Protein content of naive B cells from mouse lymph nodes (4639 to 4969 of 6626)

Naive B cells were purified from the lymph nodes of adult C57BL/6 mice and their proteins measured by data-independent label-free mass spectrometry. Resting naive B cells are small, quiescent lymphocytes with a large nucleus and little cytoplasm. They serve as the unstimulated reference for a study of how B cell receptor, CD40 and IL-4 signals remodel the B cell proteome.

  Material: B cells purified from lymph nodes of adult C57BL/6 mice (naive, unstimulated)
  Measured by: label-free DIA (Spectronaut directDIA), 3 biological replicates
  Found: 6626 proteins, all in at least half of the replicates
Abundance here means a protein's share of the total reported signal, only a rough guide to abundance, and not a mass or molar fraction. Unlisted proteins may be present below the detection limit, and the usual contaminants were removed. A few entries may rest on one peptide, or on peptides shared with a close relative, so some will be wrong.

Protein lin-7 homolog C (Lin7c): 5.4 ppm; BEN domain-containing protein 5 (Bend5): 5.4 ppm; Inhibitor of growth protein 5 (Ing5): 5.4 ppm; Glutamate--cysteine ligase regulatory subunit (Gclm): 5.4 ppm; Zinc finger protein 511 (Znf511): 5.4 ppm; ATP-dependent RNA helicase DHX33 (Dhx33): 5.4 ppm; Endoplasmic reticulum junction formation protein lunapark (Lnpk): 5.4 ppm; Adipose-secreted signaling protein (Adissp): 5.4 ppm; Kinesin light chain 2 (Klc2): 5.4 ppm; Mitochondrial pyruvate carrier 1 (Mpc1): 5.4 ppm; Phosphatidylinositol 4-phosphate 3-kinase C2 domain-containing subunit alpha (Pik3c2a): 5.4 ppm; WD repeat and HMG-box DNA-binding protein 1 (Wdhd1): 5.4 ppm; Phosphatidylinositol 3,4,5-trisphosphate 3-phosphatase and dual-specificity protein phosphatase PTEN (Pten): 5.4 ppm; Serine/threonine-protein kinase tousled-like 2 (Tlk2): 5.4 ppm; Single Ig IL-1-related receptor (Sigirr): 5.4 ppm.
Antigen-presenting glycoprotein CD1d1 (Cd1d1): 5.4 ppm; A0A0U1Potassium channel tetramerisation domain containing 14 (Kctd14): 5.4 ppm; Autophagy-related protein 2 homolog B (Atg2b): 5.4 ppm; Tigger transposable element-derived protein 2 (Tigd2): 5.4 ppm; Protein misato homolog 1 (Msto1): 5.4 ppm; Glutamine-dependent NAD(+) synthetase (Nadsyn1): 5.3 ppm; Aprataxin (Aptx): 5.3 ppm; NADPH oxidase 1 (Nox1): 5.3 ppm; WD repeat and FYVE domain-containing protein 2 (Wdfy2): 5.3 ppm; mRNA-decapping enzyme 1B (Dcp1b): 5.3 ppm; Endoplasmic reticulum-Golgi intermediate compartment protein 3 (Ergic3): 5.3 ppm; Mediator of RNA polymerase II transcription subunit 4 (Med4): 5.3 ppm; tRNA-splicing endonuclease subunit Sen54 (Tsen54): 5.3 ppm; ATP-binding cassette sub-family D member 3 (Abcd3): 5.3 ppm; WD repeat domain phosphoinositide-interacting protein 4 (Wdr45): 5.3 ppm.
GATOR1 complex protein DEPDC5 (Depdc5): 5.3 ppm; SAGA-associated factor 29 (Sgf29): 5.3 ppm; Dynein light chain roadblock-type 1 (Dynlrb1): 5.3 ppm; Phosphatidylcholine transfer protein (Pctp): 5.3 ppm; Ribonuclease P protein subunit p25-like protein (Rpp25l): 5.3 ppm; MSL complex subunit 3 (Msl3): 5.3 ppm; NADH dehydrogenase [ubiquinone] 1 beta subcomplex subunit 1 (Ndufb1): 5.3 ppm; Ras-related protein Rab-33B (Rab33b): 5.3 ppm; Protein zer-1 homolog (Zer1): 5.3 ppm; Centrosomal protein of 152 kDa (Cep152): 5.3 ppm; Ig kappa chain V-III region PC 2880/PC 1229 (P01654): 5.3 ppm; AN1-type zinc finger protein 6 (Zfand6): 5.2 ppm; RNA-binding motif protein, X-linked 2 (Rbmx2): 5.2 ppm; Large ribosomal subunit protein mL50 (Mrpl50): 5.2 ppm; Fanconi anemia group I protein homolog (Fanci): 5.2 ppm, seen in 2 of 3.
Corrinoid adenosyltransferase MMAB (Mmab): 5.2 ppm; Transcription factor JunD (Jund): 5.2 ppm; Q68Rho guanine nucleotide exchange factor (GEF) 11 (Arhgef11): 5.2 ppm; Centrosomal protein of 41 kDa (Cep41): 5.2 ppm; MAP7 domain-containing protein 1 (Map7d1): 5.2 ppm; Mediator of RNA polymerase II transcription subunit 25 (Med25): 5.2 ppm; Thrombospondin-4 (Thbs4): 5.2 ppm; Myb/SANT-like DNA-binding domain-containing protein 2 (Msantd2): 5.2 ppm; Tripartite motif-containing protein 26 (Trim26): 5.2 ppm; NADH dehydrogenase [ubiquinone] 1 alpha subcomplex subunit 1 (Ndufa1): 5.2 ppm; Transcription factor E2F4 (E2f4): 5.2 ppm; XIAP-associated factor 1 (Xaf1): 5.2 ppm; Glutaredoxin-related protein 5, mitochondrial (Glrx5): 5.2 ppm; Peroxisomal membrane protein 11B (Pex11b): 5.2 ppm; Triokinase/FMN cyclase (Tkfc): 5.2 ppm.
Abasic site processing protein HMCES (Hmces): 5.2 ppm; Trinucleotide repeat-containing gene 6B protein (Tnrc6b): 5.2 ppm; Bax inhibitor 1 (Tmbim6): 5.2 ppm; Calcium-regulated heat stable protein 1 (Carhsp1): 5.2 ppm; Dolichyl-diphosphooligosaccharide--protein glycosyltransferase subunit KCP2 (Krtcap2): 5.2 ppm; Peroxisomal biogenesis factor 3 (Pex3): 5.1 ppm; Solute carrier family 12 member 9 (Slc12a9): 5.1 ppm; Protein cereblon (Crbn): 5.1 ppm; Protein zyg-11 homolog B (Zyg11b): 5.1 ppm; Calcium/calmodulin-dependent protein kinase type II subunit beta (Camk2b): 5.1 ppm; Cytoplasmic phosphatidylinositol transfer protein 1 (Pitpnc1): 5.1 ppm; Interleukin-21 receptor (Il21r): 5.1 ppm; Vacuolar fusion protein MON1 homolog B (Mon1b): 5.1 ppm; BTB/POZ domain-containing adapter for CUL3-mediated RhoA degradation protein 3 (Kctd10): 5.1 ppm; Splicing factor ESS-2 homolog (Ess2): 5.1 ppm.
NF-kappa-B-activating protein (Nkap): 5.1 ppm; DNA primase large subunit (Prim2): 5.1 ppm; Retinoic acid-induced protein 1 (Rai1): 5.1 ppm; Carboxy-terminal domain RNA polymerase II polypeptide A small phosphatase 1 (Ctdsp1): 5.1 ppm; E9Q3Capping protein inhibiting regulator of actin like (Cracdl): 5.1 ppm, seen in 2 of 3; Kelch domain-containing protein 4 (Klhdc4): 5.1 ppm; E3 ubiquitin-protein ligase RNF169 (Rnf169): 5.1 ppm; Mitochondrial tRNA-specific 2-thiouridylase 1 (Trmu): 5.1 ppm; UDP-N-acetylhexosamine pyrophosphorylase (Uap1): 5.1 ppm; Large ribosomal subunit protein mL53 (Mrpl53): 5.1 ppm; Mitochondrial import receptor subunit TOM22 homolog (Tomm22): 5.1 ppm; Pseudouridylate synthase RPUSD4, mitochondrial (Rpusd4): 5.1 ppm; Arginase-1 (Arg1): 5.1 ppm; Diphosphomevalonate decarboxylase (Mvd): 5 ppm; Nonsense-mediated mRNA decay factor SMG5 (Smg5): 5 ppm.
tRNA endonuclease ANKZF1 (Ankzf1): 5 ppm; NAD-dependent protein deacylase sirtuin-6 (Sirt6): 5 ppm; Polypeptide N-acetylgalactosaminyltransferase 2 (Galnt2): 5 ppm; Bromodomain adjacent to zinc finger domain protein 2B (Baz2b): 5 ppm; Cyclin-H (Ccnh): 5 ppm; TERF1-interacting nuclear factor 2 (Tinf2): 5 ppm; Testis-expressed protein 30 (Tex30): 5 ppm; Lysine-specific demethylase 4A (Kdm4a): 5 ppm; Cyclin-dependent kinase 8 (Cdk8): 5 ppm; Zinc finger protein 263 (Znf263): 5 ppm; Small ribosomal subunit protein bS6m (Mrps6): 5 ppm; Serpin B6 (Serpinb6): 5 ppm; CREB-regulated transcription coactivator 3 (Crtc3): 5 ppm; RING-box protein 2 (Rnf7): 5 ppm; Methyl-CpG-binding domain protein 4 (Mbd4): 5 ppm.
Complex I intermediate-associated protein 30, mitochondrial (Ndufaf1): 5 ppm; General transcription factor IIH subunit 1 (Gtf2h1): 5 ppm; ER membrane protein complex subunit 10 (Emc10): 5 ppm; Glucose-6-phosphatase 3 (G6pc3): 5 ppm; Forkhead box protein K2 (Foxk2): 5 ppm; Glucose-induced degradation protein 8 homolog (Gid8): 5 ppm; Peptide chain release factor 1, mitochondrial (Mtrf1): 5 ppm; Nesprin-1 (Syne1): 5 ppm; Splicing factor, arginine/serine-rich 19 (Scaf1): 4.9 ppm; TNF receptor-associated factor 1 (Traf1): 4.9 ppm; Protein-glucosylgalactosylhydroxylysine glucosidase (Pgghg): 4.9 ppm; Telomere length regulation protein TEL2 homolog (Telo2): 4.9 ppm; Mitogen-activated protein kinase 10 (Mapk10): 4.9 ppm; Retinal rod rhodopsin-sensitive cGMP 3',5'-cyclic phosphodiesterase subunit delta (Pde6d): 4.9 ppm; Sarcoplasmic/endoplasmic reticulum calcium ATPase 1 (Atp2a1): 4.9 ppm.
Activating signal cointegrator 1 complex subunit 2 (Ascc2): 4.9 ppm; Protein SCO1 homolog, mitochondrial (Sco1): 4.9 ppm; G protein pathway suppressor 2 (Gps2): 4.9 ppm; AP-5 complex subunit mu-1 (Ap5m1): 4.9 ppm; VIP36-like protein (Lman2l): 4.9 ppm; Bromodomain and WD repeat-containing protein 3 (Brwd3): 4.9 ppm; Myocardin-related transcription factor B (Mrtfb): 4.9 ppm; Sex comb on midleg-like protein 4 (Scml4): 4.9 ppm; Transmembrane protein 131-like (Tmem131l): 4.9 ppm; Alpha-1,6-mannosyl-glycoprotein 2-beta-N-acetylglucosaminyltransferase (Mgat2): 4.9 ppm; CD166 antigen (Alcam): 4.9 ppm; CCR4-NOT transcription complex subunit 8 (Cnot8): 4.9 ppm; Retinol dehydrogenase 13 (Rdh13): 4.9 ppm; Transcription termination factor 1 (Ttf1): 4.9 ppm; AFG1-like ATPase (Afg1l): 4.9 ppm.
UDP-GlcNAc:betaGal beta-1,3-N-acetylglucosaminyltransferase 8 (B3gnt8): 4.9 ppm; C-C chemokine receptor type 6 (Ccr6): 4.9 ppm; Protein phosphatase EYA3 (Eya3): 4.8 ppm; 8-oxo-dGDP phosphatase NUDT18 (Nudt18): 4.8 ppm; 1-acyl-sn-glycerol-3-phosphate acyltransferase delta (Agpat4): 4.8 ppm; Immunoglobulin kappa chain variable 9-120 (Igkv9-120): 4.8 ppm; Segment polarity protein dishevelled homolog DVL-2 (Dvl2): 4.8 ppm; Actin-related protein 6 (Actr6): 4.8 ppm; Lysine-specific demethylase 3A (Kdm3a): 4.8 ppm; Solute carrier family 2, facilitated glucose transporter member 1 (Slc2a1): 4.8 ppm; Unconventional prefoldin RPB5 interactor (Uri1): 4.8 ppm; Zinc finger protein 330 (Znf330): 4.8 ppm; Signal transducing adapter molecule 1 (Stam): 4.8 ppm; Catechol O-methyltransferase domain-containing protein 1 (Comtd1): 4.8 ppm; Putative divalent cation/proton antiporter TMEM165 (Tmem165): 4.8 ppm.
AT-rich interactive domain-containing protein 3B (Arid3b): 4.8 ppm; BLOC-2 complex member HPS6 (Hps6): 4.8 ppm; Glycoprotein-N-acetylgalactosamine 3-beta-galactosyltransferase 1 (C1galt1): 4.8 ppm; HAUS augmin-like complex subunit 8 (Haus8): 4.8 ppm; Glutathione S-transferase 3, mitochondrial (Mgst3): 4.8 ppm; Alpha-amylase 1 (Amy1): 4.8 ppm; Cytochrome b (Mt-Cyb): 4.8 ppm; Serine/threonine-protein kinase SIK3 (Sik3): 4.8 ppm; PDZ domain-containing protein GIPC1 (Gipc1): 4.8 ppm; Pyruvate carboxylase, mitochondrial (Pc): 4.8 ppm; Complex I assembly factor TIMMDC1, mitochondrial (Timmdc1): 4.8 ppm; Surfeit locus protein 1 (Surf1): 4.8 ppm; Double-stranded RNA-binding protein Staufen homolog 1 (Stau1): 4.8 ppm; Myosin light chain 1/3, skeletal muscle isoform (Myl1): 4.8 ppm; Pre-B-cell leukemia transcription factor 2 (Pbx2): 4.8 ppm.
Ubiquitin-conjugating enzyme E2 D1 (Ube2d1): 4.8 ppm; Dystroglycan 1 (Dag1): 4.8 ppm; Alpha-ketoglutarate-dependent dioxygenase alkB homolog 3 (Alkbh3): 4.7 ppm; Ras-related protein Rab-7L1 (Rab29): 4.7 ppm; Small ribosomal subunit protein uS17m (Mrps17): 4.7 ppm; Microtubule-associated serine/threonine-protein kinase 3 (Mast3): 4.7 ppm; UPF0538 protein C2orf76 homolog (Q9CRW3): 4.7 ppm; MAD2L1-binding protein (Mad2l1bp): 4.7 ppm; Histone deacetylase complex subunit SAP30 (Sap30): 4.7 ppm; Microtubule-associated protein 1 light chain 3 beta (Map1lc3b): 4.7 ppm; Zinc finger protein 385A (Znf385a): 4.7 ppm; Inactive rhomboid protein 2 (Rhbdf2): 4.7 ppm; Schlafen family member 2 (Slfn2): 4.7 ppm; Ribonuclease P protein subunit p29 (Pop4): 4.7 ppm; HBS1-like protein (Hbs1l): 4.7 ppm.
Phospholipid-transporting ATPase IF (Atp11b): 4.7 ppm; Peroxisomal bifunctional enzyme (Ehhadh): 4.7 ppm; E3 ubiquitin-protein ligase RNF126 (Rnf126): 4.7 ppm; Serine/threonine-protein kinase RIO3 (Riok3): 4.7 ppm; RAB11-binding protein RELCH (Relch): 4.7 ppm; Protein YIF1B (Yif1b): 4.7 ppm; Lysosome membrane protein 2 (Scarb2): 4.7 ppm; AP-3 complex subunit sigma-1 (Ap3s1): 4.7 ppm; Zinc finger protein-like 1 (Zfpl1): 4.7 ppm; Cyclin-Y (Ccny): 4.7 ppm; Poly(A) RNA polymerase GLD2 (Tent2): 4.7 ppm; Methyltransferase HEMK2 (Hemk2): 4.6 ppm; A2Leucine carboxyl methyltransferase 1 (Lcmt1): 4.6 ppm; Dolichyl pyrophosphate Glc1Man9GlcNAc2 alpha-1,3-glucosyltransferase (Alg8): 4.6 ppm; Serine/threonine-protein kinase tousled-like 1 (Tlk1): 4.6 ppm.
TRIO and F-actin-binding protein (Triobp): 4.6 ppm; SAM domain-containing protein SAMSN-1 (Samsn1): 4.6 ppm; Nuclear receptor coactivator 1 (Ncoa1): 4.6 ppm; Ras-related protein Rab-3D (Rab3d): 4.6 ppm; ATP-binding cassette sub-family G member 1 (Abcg1): 4.6 ppm; Ankyrin repeat domain-containing protein 10 (Ankrd10): 4.6 ppm; Translation initiation factor eIF2 assembly protein (Cdc123): 4.6 ppm; A2Solute carrier family 25, member 53 (Slc25a53): 4.6 ppm; Proteasome assembly chaperone 4 (Psmg4): 4.6 ppm; DNA-directed RNA polymerase II subunit RPB11 (Polr2j): 4.6 ppm; Leucine-rich repeat-containing protein 41 (Lrrc41): 4.6 ppm; FUN14 domain-containing protein 2 (Fundc2): 4.6 ppm; DNA (cytosine-5)-methyltransferase 3A (Dnmt3a): 4.6 ppm; Origin recognition complex subunit 5 (Orc5): 4.6 ppm; TBC1 domain family member 14 (Tbc1d14): 4.6 ppm.
Probable RNA polymerase II nuclear localization protein SLC7A6OS (Slc7a6os): 4.6 ppm; Ubiquitin carboxyl-terminal hydrolase 36 (Usp36): 4.5 ppm; Protein Njmu-R1 (Q9CYI0): 4.5 ppm; Hematopoietic SH2 domain-containing protein (Hsh2d): 4.5 ppm; Zinc finger protein 41 (Zfp41): 4.5 ppm; Secernin-3 (Scrn3): 4.5 ppm; DNA-directed RNA polymerase II subunit GRINL1A (Polr2m): 4.5 ppm; tRNA methyltransferase 10 homolog A (Trmt10a): 4.5 ppm; A0A1Y7Kinase D-interacting substrate 220 (Kidins220): 4.5 ppm; Ubiquitin-conjugating enzyme E2 A (Ube2a): 4.5 ppm; Ubiquitin carboxyl-terminal hydrolase MINDY-2 (Mindy2): 4.5 ppm; BSD domain-containing protein 1 (Bsdc1): 4.5 ppm; E3 ubiquitin-protein ligase RNF25 (Rnf25): 4.5 ppm; Zinc finger MYM-type protein 3 (Zmym3): 4.5 ppm; Lanosterol synthase (Lss): 4.5 ppm.
Calcium uptake protein 2, mitochondrial (Micu2): 4.5 ppm; Eukaryotic translation initiation factor 1b (Eif1b): 4.5 ppm; Branched-chain alpha-ketoacid dehydrogenase kinase (Bckdk): 4.5 ppm; Lysosomal acid glucosylceramidase (Gba1): 4.5 ppm; Golgi SNAP receptor complex member 1 (Gosr1): 4.5 ppm; Dynein light chain Tctex-type 3 (Dynlt3): 4.5 ppm; RING finger protein 214 (Rnf214): 4.5 ppm; Lysosomal acid lipase/cholesteryl ester hydrolase (Lipa): 4.4 ppm; DNA damage-binding protein 2 (Ddb2): 4.4 ppm; Lysosomal alpha-glucosidase (Gaa): 4.4 ppm; Myocardin-related transcription factor A (Mrtfa): 4.4 ppm; Rabenosyn-5 (Rbsn): 4.4 ppm; Small ribosomal subunit protein bS21m (Mrps21): 4.4 ppm; Lanosterol 14-alpha demethylase (Cyp51a1): 4.4 ppm; Glycerol-3-phosphate acyltransferase 4 (Gpat4): 4.4 ppm.
Golgi-associated plant pathogenesis-related protein 1 (Glipr2): 4.4 ppm; Inverted formin-2 (Inf2): 4.4 ppm; Multivesicular body subunit 12A (Mvb12a): 4.4 ppm; Peroxisomal membrane protein PEX16 (Pex16): 4.4 ppm; mRNA decay activator protein ZFP36L1 (Zfp36l1): 4.4 ppm; Activated CDC42 kinase 1 (Tnk2): 4.4 ppm; EEF1A lysine methyltransferase 2 (Eef1akmt2): 4.4 ppm; Polyhomeotic-like protein 3 (Phc3): 4.4 ppm; Ceramide glucosyltransferase (Ugcg): 4.4 ppm; Ubiquitin-associated protein 1 (Ubap1): 4.4 ppm; Coilin (Coil): 4.4 ppm; Cytochrome c oxidase assembly protein COX20, mitochondrial (Cox20): 4.4 ppm; Q5K4AAM-B protein (Tmt1a): 4.4 ppm; Selenoprotein S (Selenos): 4.4 ppm; Transcription factor E3 (Tfe3): 4.4 ppm, seen in 2 of 3.
Activating signal cointegrator 1 complex subunit 1 (Ascc1): 4.4 ppm; Protein phosphatase 1 regulatory subunit 14B (Ppp1r14b): 4.4 ppm; Cytochrome c oxidase subunit 7A2-like, mitochondrial (Cox7a2l): 4.4 ppm; GTPase IMAP family member 6 (Gimap6): 4.4 ppm; Mitochondrial outer membrane protein SLC25A46 (Slc25a46): 4.3 ppm; Caspase activity and apoptosis inhibitor 1 (Caap1): 4.3 ppm; 5'-3' exonuclease PLD3 (Pld3): 4.3 ppm; GDP-Man:Man(3)GlcNAc(2)-PP-Dol alpha-1,2-mannosyltransferase (Alg11): 4.3 ppm; Small EDRK-rich factor 2 (Serf2): 4.3 ppm; Plasminogen (Plg): 4.3 ppm; DNA-directed RNA polymerase I subunit RPA12 (Polr1h): 4.3 ppm; Mitogen-activated protein kinase kinase kinase 7 (Map3k7): 4.3 ppm; Dimethylaniline monooxygenase [N-oxide-forming] 2 (Fmo2): 4.3 ppm; Centriole and centriolar satellite protein OFD1 (Ofd1): 4.3 ppm; Dymeclin (Dym): 4.3 ppm.
Bifunctional arginine demethylase and lysyl-hydroxylase JMJD6 (Jmjd6): 4.3 ppm; Protein YIPF4 (Yipf4): 4.3 ppm; Large ribosomal subunit protein mL43 (Mrpl43): 4.3 ppm; Leucine-rich repeat-containing protein 20 (Lrrc20): 4.3 ppm; B-cell lymphoma 3 protein homolog (Bcl3): 4.3 ppm; Zinc finger CCCH domain-containing protein 3 (Zc3h3): 4.3 ppm; RING1 and YY1-binding protein (Rybp): 4.3 ppm; Acyl-CoA desaturase 1 (Scd1): 4.3 ppm; cAMP-dependent protein kinase type II-alpha regulatory subunit (Prkar2a): 4.3 ppm; Cilia- and flagella-associated protein 36 (Cfap36): 4.3 ppm; DNA-directed DNA/RNA polymerase mu (Polm): 4.3 ppm; FAD-dependent oxidoreductase domain-containing protein 1 (Foxred1): 4.3 ppm; DNA polymerase epsilon catalytic subunit A (Pole): 4.3 ppm; Ubiquinone biosynthesis O-methyltransferase, mitochondrial (Coq3): 4.3 ppm; B2Zinc finger, C3H1-type containing (Zfc3h1): 4.3 ppm.
Ubiquitin-protein ligase E3B (Ube3b): 4.3 ppm; Protein cornichon homolog 4 (Cnih4): 4.3 ppm; Sodium bicarbonate cotransporter 3 (Slc4a7): 4.3 ppm; Tetraspanin-31 (Tspan31): 4.3 ppm; Transcriptional adapter 3 (Tada3): 4.2 ppm; Mediator of RNA polymerase II transcription subunit 15 (Med15): 4.2 ppm; Charged multivesicular body protein 7 (Chmp7): 4.2 ppm; Sodium/hydrogen exchanger 6 (Slc9a6): 4.2 ppm; Centriole, cilia and spindle-associated protein (Ccsap): 4.2 ppm; Rho GTPase-activating protein 24 (Arhgap24): 4.2 ppm; Transmembrane protein 192 (Tmem192): 4.2 ppm; DET1- and DDB1-associated protein 1 (Dda1): 4.2 ppm; Cell division cycle protein 27 homolog (Cdc27): 4.2 ppm; Quinone oxidoreductase-like protein 2 (Cryzl2): 4.2 ppm; MLX-interacting protein (Mlxip): 4.2 ppm.
Ig kappa chain V-V region MOPC 149 (P01636): 4.2 ppm; Mitochondrial import inner membrane translocase subunit TIM14 (Dnajc19): 4.2 ppm; Tumor necrosis factor alpha-induced protein 3 (Tnfaip3): 4.2 ppm; Cytokine receptor common subunit gamma (Il2rg): 4.2 ppm; Methionine--tRNA ligase, mitochondrial (Mars2): 4.2 ppm; Uncharacterized protein KIAA2013 (Kiaa2013): 4.2 ppm; Mediator of RNA polymerase II transcription subunit 8 (Med8): 4.2 ppm; Stromal interaction molecule 2 (Stim2): 4.2 ppm; Zinc finger protein 346 (Znf346): 4.2 ppm; Protein FAM3A (Fam3a): 4.2 ppm; Protein N-terminal glutamine amidohydrolase (Ntaq1): 4.2 ppm; SH2B adapter protein 1 (Sh2b1): 4.2 ppm; Serum response factor (Srf): 4.1 ppm; Mitogen-activated protein kinase kinase kinase 4 (Map3k4): 4.1 ppm; CDK2-associated and cullin domain-containing protein 1 (Cacul1): 4.1 ppm.
Peroxisomal targeting signal 1 receptor (Pex5): 4.1 ppm; Protein tweety homolog 3 (Ttyh3): 4.1 ppm; Transcriptional adapter 1 (Tada1): 4.1 ppm; Myosin phosphatase Rho-interacting protein (Mprip): 4.1 ppm; Titin (Ttn): 4.1 ppm, seen in 2 of 3; Probable inactive tRNA-specific adenosine deaminase-like protein 3 (Adat3): 4.1 ppm; MICOS complex subunit Mic10 (Micos10): 4.1 ppm; Nuclear factor 1 C-type (Nfic): 4.1 ppm; PX domain-containing protein 1 (Pxdc1): 4.1 ppm; Solute carrier family 35 member E1 (Slc35e1): 4.1 ppm; Interferon-related developmental regulator 1 (Ifrd1): 4.1 ppm; B1Vacuolar protein sorting 13D (Vps13d): 4.1 ppm; Ubiquitin-conjugating enzyme E2 Q2 (Ube2q2): 4.1 ppm; Uridine diphosphate glucose pyrophosphatase NUDT14 (Nudt14): 4.1 ppm; rRNA methyltransferase 1, mitochondrial (Mrm1): 4.1 ppm.
Histone deacetylase 4 (Hdac4): 4.1 ppm.